## FRE4 Ferric reductase transmembrane component 4 in Saccharomyces cerevisiae

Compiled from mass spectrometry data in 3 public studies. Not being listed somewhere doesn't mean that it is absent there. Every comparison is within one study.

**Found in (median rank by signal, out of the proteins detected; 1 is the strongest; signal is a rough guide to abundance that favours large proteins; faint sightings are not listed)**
- cultured cells: #2200 of 3200 (2 studies, 2100 to 2200)

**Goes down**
- 42 °C for 30 min vs 25 °C, Hsf1-depleted Msn2/4-deleted cells, in Saccharomyces cerevisiae anchor-away strain cells: 2.2x (n=3)
- Hsf1 depletion with Msn2/Msn4 deletion vs control strain, at 37 °C for 30 min, in Saccharomyces cerevisiae anchor-away strain cells: 2.4x (n=3)
- Hsf1 depletion with Msn2/Msn4 deletion vs control strain, at 42 °C for 30 min, in Saccharomyces cerevisiae anchor-away strain cells: 3.8x (n=3)